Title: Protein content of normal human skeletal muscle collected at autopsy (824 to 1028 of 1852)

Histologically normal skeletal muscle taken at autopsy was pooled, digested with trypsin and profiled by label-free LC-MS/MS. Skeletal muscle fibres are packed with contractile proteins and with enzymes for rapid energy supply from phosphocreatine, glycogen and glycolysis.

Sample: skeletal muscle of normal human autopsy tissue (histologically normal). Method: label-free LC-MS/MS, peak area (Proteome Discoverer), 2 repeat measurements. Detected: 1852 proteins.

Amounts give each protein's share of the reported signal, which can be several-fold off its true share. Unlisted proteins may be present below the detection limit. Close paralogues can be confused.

824. MAT2A S-adenosylmethionine synthase isoform type-2 [P31153]	48 ppm
825. ERLIN2 Erlin-2 [O94905]	48 ppm
826. GSR Glutathione reductase, mitochondrial [P00390]	48 ppm
827. CLIC1 Chloride intracellular channel protein 1 [O00299]	48 ppm
828. COQ8A Atypical kinase COQ8A, mitochondrial [Q8NI60]	48 ppm
829. ANK1 Ankyrin-1 [P16157]	48 ppm, detected in 1 of 2
830. HNRNPC Heterogeneous nuclear ribonucleoproteins C1/C2 [P07910]	47 ppm
831. SERPINB6 Serpin B6 [P35237]	47 ppm
832. C1QBP Complement component 1 Q subcomponent-binding protein, mitochondrial [Q07021]	47 ppm
833. NDUFB9 NADH dehydrogenase [ubiquinone] 1 beta subcomplex subunit 9 [Q9Y6M9]	47 ppm
834. PHYHIP Phytanoyl-CoA hydroxylase-interacting protein [Q92561]	47 ppm, detected in 1 of 2
835. S100A11 Protein S100-A11 [P31949]	46 ppm, detected in 1 of 2
836. EIF3K Eukaryotic translation initiation factor 3 subunit K [Q9UBQ5]	46 ppm
837. EPRS1 Bifunctional glutamate/proline--tRNA ligase [P07814]	46 ppm
838. ALDH1L2 Mitochondrial 10-formyltetrahydrofolate dehydrogenase [Q3SY69]	46 ppm
839. GPX3 Glutathione peroxidase 3 [P22352]	46 ppm
840. RPL24 Large ribosomal subunit protein eL24 [P83731]	46 ppm
841. HSD17B12 Very-long-chain 3-oxoacyl-CoA reductase [Q53GQ0]	46 ppm
842. PTGR2 Prostaglandin reductase 2 [Q8N8N7]	46 ppm
843. RPL36AL Ribosomal protein eL42-like [Q969Q0]	45 ppm
844. NDUFA8 NADH dehydrogenase [ubiquinone] 1 alpha subcomplex subunit 8 [P51970]	45 ppm
845. NDUFA10 NADH dehydrogenase [ubiquinone] 1 alpha subcomplex subunit 10, mitochondrial [O95299]	45 ppm
846. PDAP1 28 kDa heat- and acid-stable phosphoprotein [Q13442]	45 ppm
847. HNRNPA1 Heterogeneous nuclear ribonucleoprotein A1 [P09651]	45 ppm
848. PAICS Bifunctional phosphoribosylaminoimidazole carboxylase/phosphoribosylaminoimidazole succinocarboxamide synthetase [P22234]	45 ppm
849. EIF3G Eukaryotic translation initiation factor 3 subunit G [O75821]	45 ppm
850. COPS6 COP9 signalosome complex subunit 6 [Q7L5N1]	45 ppm
851. PSMD10 26S proteasome non-ATPase regulatory subunit 10 [O75832]	45 ppm
852. ERP29 Endoplasmic reticulum resident protein 29 [P30040]	45 ppm
853. EHD2 EH domain-containing protein 2 [Q9NZN4]	44 ppm
854. SAMM50 Sorting and assembly machinery component 50 homolog [Q9Y512]	44 ppm
855. RPL32 Large ribosomal subunit protein eL32 [P62910]	44 ppm
856. RRAS2 Ras-related protein R-Ras2 [P62070]	44 ppm
857. RPS15A Small ribosomal subunit protein uS8 [P62244]	44 ppm
858. KNG1 Kininogen-1 [P01042]	44 ppm
859. TUFM Elongation factor Tu, mitochondrial [P49411]	44 ppm
860. CCT6A T-complex protein 1 subunit zeta [P40227]	44 ppm
861. PSMD13 26S proteasome non-ATPase regulatory subunit 13 [Q9UNM6]	44 ppm
862. NME1 Nucleoside diphosphate kinase A [P15531]	44 ppm
863. PFDN2 Prefoldin subunit 2 [Q9UHV9]	44 ppm
864. SPTAN1 Spectrin alpha chain, non-erythrocytic 1 [Q13813]	44 ppm
865. RAC1 Ras-related C3 botulinum toxin substrate 1 [P63000]	44 ppm
866. PHKB Phosphorylase b kinase regulatory subunit beta [Q93100]	44 ppm
867. PDCD6IP Programmed cell death 6-interacting protein [Q8WUM4]	43 ppm
868. TGFBI Transforming growth factor-beta-induced protein ig-h3 [Q15582]	43 ppm
869. CRYZ Quinone oxidoreductase [Q08257]	43 ppm
870. CRKL Crk-like protein [P46109]	43 ppm
871. RAC3 Ras-related C3 botulinum toxin substrate 3 [P60763]	43 ppm
872. PSMD3 26S proteasome non-ATPase regulatory subunit 3 [O43242]	43 ppm
873. SAR1B Small COPII coat GTPase SAR1B [Q9Y6B6]	43 ppm
874. RPL6 Large ribosomal subunit protein eL6 [Q02878]	43 ppm
875. RHOG Rho-related GTP-binding protein RhoG [P84095]	43 ppm
876. RHOQ Rho-related GTP-binding protein RhoQ [P17081]	43 ppm
877. PURA Transcriptional activator protein Pur-alpha [Q00577]	42 ppm
878. HNRNPM Heterogeneous nuclear ribonucleoprotein M [P52272]	42 ppm
879. ORM2 Alpha-1-acid glycoprotein 2 [P19652]	42 ppm
880. VARS1 Valine--tRNA ligase [P26640]	42 ppm
881. PSMA3 Proteasome subunit alpha type-3 [P25788]	42 ppm
882. SGTA Small glutamine-rich tetratricopeptide repeat-containing protein alpha [O43765]	42 ppm
883. HNRNPF Heterogeneous nuclear ribonucleoprotein F [P52597]	41 ppm
884. MAOA Amine oxidase [flavin-containing] A [P21397]	41 ppm
885. TXNRD1 Thioredoxin reductase 1, cytoplasmic [Q16881]	41 ppm
886. PRPSAP2 Phosphoribosyl pyrophosphate synthase-associated protein 2 [O60256]	41 ppm
887. HSD17B8 (3R)-3-hydroxyacyl-CoA dehydrogenase [Q92506]	41 ppm
888. CDC42 Cell division control protein 42 homolog [P60953]	41 ppm
889. SCRN3 Secernin-3 [Q0VDG4]	41 ppm
890. ACP1 Low molecular weight phosphotyrosine protein phosphatase [P24666]	40 ppm
891. SPTB Spectrin beta chain, erythrocytic [P11277]	40 ppm
892. ECHDC3 Enoyl-CoA hydratase domain-containing protein 3, mitochondrial [Q96DC8]	40 ppm
893. GDI1 Rab GDP dissociation inhibitor alpha [P31150]	40 ppm
894. GPS1 COP9 signalosome complex subunit 1 [Q13098]	40 ppm
895. CLU Clusterin [P10909]	40 ppm
896. LRFN2 Leucine-rich repeat and fibronectin type-III domain-containing protein 2 [Q9ULH4]	39 ppm, detected in 1 of 2
897. DAG1 Dystroglycan 1 [Q14118]	39 ppm
898. NFU1 NFU1 iron-sulfur cluster scaffold homolog, mitochondrial [Q9UMS0]	39 ppm
899. MAT2B Methionine adenosyltransferase 2 subunit beta [Q9NZL9]	39 ppm
900. RPL13 Large ribosomal subunit protein eL13 [P26373]	39 ppm, detected in 1 of 2
901. LACTB Serine beta-lactamase-like protein LACTB, mitochondrial [P83111]	39 ppm
902. STBD1 Starch-binding domain-containing protein 1 [O95210]	39 ppm
903. RPL7 Large ribosomal subunit protein uL30 [P18124]	39 ppm
904. RYR2 Ryanodine receptor 2 [Q92736]	38 ppm
905. ADPRS ADP-ribosylhydrolase ARH3 [Q9NX46]	38 ppm
906. NDUFB3 NADH dehydrogenase [ubiquinone] 1 beta subcomplex subunit 3 [O43676]	38 ppm, detected in 1 of 2
907. TIMM13 Mitochondrial import inner membrane translocase subunit Tim13 [Q9Y5L4]	38 ppm, detected in 1 of 2
908. SRP9 Signal recognition particle 9 kDa protein [P49458]	38 ppm
909. GSTK1 Glutathione S-transferase kappa 1 [Q9Y2Q3]	38 ppm
910. ARHGDIB Rho GDP-dissociation inhibitor 2 [P52566]	38 ppm
911. CLIP1 CAP-Gly domain-containing linker protein 1 [P30622]	38 ppm
912. CSNK2A1 Casein kinase II subunit alpha [P68400]	38 ppm
913. FDPS Farnesyl pyrophosphate synthase [P14324]	37 ppm, detected in 1 of 2
914. C11orf54 Ester hydrolase C11orf54 [Q9H0W9]	37 ppm
915. RPL17 Large ribosomal subunit protein uL22 [P18621]	37 ppm
916. STX7 Syntaxin-7 [O15400]	37 ppm
917. ALDH7A1 Alpha-aminoadipic semialdehyde dehydrogenase [P49419]	37 ppm
918. GNPDA2 Glucosamine-6-phosphate deaminase 2 [Q8TDQ7]	37 ppm, detected in 1 of 2
919. VAPB Vesicle-associated membrane protein-associated protein B/C [O95292]	37 ppm
920. EIF3B Eukaryotic translation initiation factor 3 subunit B [P55884]	37 ppm
921. APRT Adenine phosphoribosyltransferase [P07741]	36 ppm
922. TXLNB Beta-taxilin [Q8N3L3]	36 ppm
923. AK2 Adenylate kinase 2, mitochondrial [P54819]	36 ppm
924. C4A Complement C4-A [P0C0L4]	36 ppm
925. C4B Complement C4-B [P0C0L5]	36 ppm
926. TOM1 Target of Myb1 membrane trafficking protein [O60784]	36 ppm
927. TCP1 T-complex protein 1 subunit alpha [P17987]	36 ppm
928. PCM1 Pericentriolar material 1 protein [Q15154]	36 ppm, detected in 1 of 2
929. TPSAB1 Tryptase alpha/beta-1 [Q15661]	36 ppm
930. SQSTM1 Sequestosome-1 [Q13501]	36 ppm
931. THOP1 Thimet oligopeptidase [P52888]	36 ppm
932. ELOC Elongin-C [Q15369]	35 ppm
933. RRAS Ras-related protein R-Ras [P10301]	35 ppm
934. PSMC3 26S proteasome regulatory subunit 6A [P17980]	35 ppm
935. EIF3C Eukaryotic translation initiation factor 3 subunit C [Q99613]	35 ppm
936. CAND2 Cullin-associated NEDD8-dissociated protein 2 [O75155]	35 ppm
937. NXN Nucleoredoxin [Q6DKJ4]	35 ppm
938. CACNA1S Voltage-dependent L-type calcium channel subunit alpha-1S [Q13698]	35 ppm
939. SYNPO2 Synaptopodin-2 [Q9UMS6]	34 ppm
940. C2orf72 Uncharacterized protein C2orf72 [A6NCS6]	34 ppm
941. MYO19 Unconventional myosin-XIX [Q96H55]	34 ppm
942. RAP1A Ras-related protein Rap-1A [P62834]	34 ppm
943. RAP1B Ras-related protein Rap-1b [P61224]	34 ppm
944. DDX39B Spliceosome RNA helicase DDX39B [Q13838]	34 ppm
945. ALDH1A2 Retinal dehydrogenase 2 [O94788]	34 ppm
946. PSMF1 Proteasome inhibitor PI31 subunit [Q92530]	34 ppm, detected in 1 of 2
947. RPL34 Large ribosomal subunit protein eL34 [P49207]	34 ppm
948. HNRNPR Heterogeneous nuclear ribonucleoprotein R [O43390]	34 ppm
949. H1-0 Histone H1.0 [P07305]	34 ppm, detected in 1 of 2
950. CHP1 Calcineurin B homologous protein 1 [Q99653]	34 ppm
951. GPX1 Glutathione peroxidase 1 [P07203]	34 ppm
952. ANXA4 Annexin A4 [P09525]	33 ppm
953. PPM1B Protein phosphatase 1B [O75688]	33 ppm
954. PDIA6 Protein disulfide-isomerase A6 [Q15084]	33 ppm
955. APMAP Adipocyte plasma membrane-associated protein [Q9HDC9]	33 ppm
956. NADK2 NAD kinase 2, mitochondrial [Q4G0N4]	33 ppm
957. BSG Basigin [P35613]	33 ppm
958. GFM1 Elongation factor G, mitochondrial [Q96RP9]	33 ppm
959. BZW2 eIF5-mimic protein 1 [Q9Y6E2]	33 ppm
960. PDCL3 Phosducin-like protein 3 [Q9H2J4]	33 ppm, detected in 1 of 2
961. AKR1C3 Aldo-keto reductase family 1 member C3 [P42330]	33 ppm
962. BCAP31 B-cell receptor-associated protein 31 [P51572]	33 ppm
963. NANS N-acetylneuraminate-9-phosphate synthase [Q9NR45]	33 ppm
964. CBR3 Carbonyl reductase [NADPH] 3 [O75828]	32 ppm
965. LAMP2 Lysosome-associated membrane glycoprotein 2 [P13473]	32 ppm
966. PSMC2 26S proteasome regulatory subunit 7 [P35998]	32 ppm
967. HK2 Hexokinase-2 [P52789]	32 ppm
968. LANCL2 LanC-like protein 2 [Q9NS86]	32 ppm
969. EPHX2 Bifunctional epoxide hydrolase 2 [P34913]	32 ppm
970. LAMTOR3 Ragulator complex protein LAMTOR3 [Q9UHA4]	32 ppm
971. EIF3M Eukaryotic translation initiation factor 3 subunit M [Q7L2H7]	32 ppm
972. PPP5C Serine/threonine-protein phosphatase 5 [P53041]	31 ppm
973. NLN Neurolysin, mitochondrial [Q9BYT8]	31 ppm
974. TXN2 Thioredoxin, mitochondrial [Q99757]	31 ppm
975. SGCB Beta-sarcoglycan [Q16585]	31 ppm
976. ANP32B Acidic leucine-rich nuclear phosphoprotein 32 family member B [Q92688]	31 ppm
977. PLIN5 Perilipin-5 [Q00G26]	30 ppm
978. TRIM54 Tripartite motif-containing protein 54 [Q9BYV2]	30 ppm
979. RPS7 Small ribosomal subunit protein eS7 [P62081]	30 ppm
980. ITPRIP Inositol 1,4,5-trisphosphate receptor-interacting protein [Q8IWB1]	30 ppm, detected in 1 of 2
981. ITIH4 Inter-alpha-trypsin inhibitor heavy chain H4 [Q14624]	30 ppm
982. RTCB RNA-splicing ligase RtcB homolog [Q9Y3I0]	30 ppm
983. CUL5 Cullin-5 [Q93034]	30 ppm
984. CFB Complement factor B [P00751]	30 ppm
985. ITIH2 Inter-alpha-trypsin inhibitor heavy chain H2 [P19823]	30 ppm
986. UBAC1 Ubiquitin-associated domain-containing protein 1 [Q9BSL1]	30 ppm
987. DDAH2 Putative hydrolase DDAH2 [O95865]	30 ppm
988. MLIP Muscular LMNA-interacting protein [Q5VWP3]	29 ppm
989. RPN1 Dolichyl-diphosphooligosaccharide--protein glycosyltransferase subunit 1 [P04843]	29 ppm
990. MMAB Corrinoid adenosyltransferase MMAB [Q96EY8]	29 ppm, detected in 1 of 2
991. ASAH1 Acid ceramidase [Q13510]	29 ppm
992. LRRC47 Leucine-rich repeat-containing protein 47 [Q8N1G4]	29 ppm
993. MIX23 Protein MIX23 [Q4VC31]	29 ppm
994. SCCPDH Saccharopine dehydrogenase-like oxidoreductase [Q8NBX0]	29 ppm
995. SRSF7 Serine/arginine-rich splicing factor 7 [Q16629]	29 ppm
996. PDXK Pyridoxal kinase [O00764]	28 ppm
997. MTA3 Metastasis-associated protein MTA3 [Q9BTC8]	28 ppm, detected in 1 of 2
998. SRSF2 Serine/arginine-rich splicing factor 2 [Q01130]	28 ppm
999. SCP2 Sterol carrier protein 2 [P22307]	28 ppm
1000. RPS11 Small ribosomal subunit protein uS17 [P62280]	28 ppm
1001. GSS Glutathione synthetase [P48637]	28 ppm
1002. MATR3 Matrin-3 [P43243]	28 ppm
1003. LAMC1 Laminin subunit gamma-1 [P11047]	28 ppm
1004. PRKCSH Glucosidase 2 subunit beta [P14314]	28 ppm
1005. BCKDHA 2-oxoisovalerate dehydrogenase subunit alpha, mitochondrial [P12694]	28 ppm
1006. F2 Prothrombin [P00734]	28 ppm
1007. PSMD1 26S proteasome non-ATPase regulatory subunit 1 [Q99460]	28 ppm
1008. MAP3K20 Mitogen-activated protein kinase kinase kinase 20 [Q9NYL2]	28 ppm
1009. LONP1 Lon protease homolog, mitochondrial [P36776]	27 ppm
1010. NDUFB11 NADH dehydrogenase [ubiquinone] 1 beta subcomplex subunit 11, mitochondrial [Q9NX14]	27 ppm, detected in 1 of 2
1011. CYRIB CYFIP-related Rac1 interactor B [Q9NUQ9]	27 ppm
1012. PCCB Propionyl-CoA carboxylase beta chain, mitochondrial [P05166]	27 ppm
1013. HNRNPL Heterogeneous nuclear ribonucleoprotein L [P14866]	27 ppm
1014. ANP32A Acidic leucine-rich nuclear phosphoprotein 32 family member A [P39687]	27 ppm
1015. SYPL2 Synaptophysin-like protein 2 [Q5VXT5]	27 ppm
1016. BGN Biglycan [P21810]	27 ppm
1017. MAPRE2 Microtubule-associated protein RP/EB family member 2 [Q15555]	27 ppm
1018. GALM Galactose mutarotase [Q96C23]	27 ppm, detected in 1 of 2
1019. PCBD1 Pterin-4-alpha-carbinolamine dehydratase [P61457]	27 ppm, detected in 1 of 2
1020. PSMD8 26S proteasome non-ATPase regulatory subunit 8 [P48556]	27 ppm, detected in 1 of 2
1021. SERPING1 Plasma protease C1 inhibitor [P05155]	27 ppm
1022. TLN2 Talin-2 [Q9Y4G6]	27 ppm
1023. AIMP1 Aminoacyl tRNA synthase complex-interacting multifunctional protein 1 [Q12904]	27 ppm
1024. TOMM70 Mitochondrial import receptor subunit TOM70 [O94826]	27 ppm
1025. PPP1R2 Protein phosphatase inhibitor 2 [P41236]	26 ppm
1026. CAPZA2 F-actin-capping protein subunit alpha-2 [P47755]	26 ppm
1027. NDUFB8 NADH dehydrogenase [ubiquinone] 1 beta subcomplex subunit 8, mitochondrial [O95169]	26 ppm, detected in 1 of 2
1028. WDR77 Methylosome protein WDR77 [Q9BQA1]	26 ppm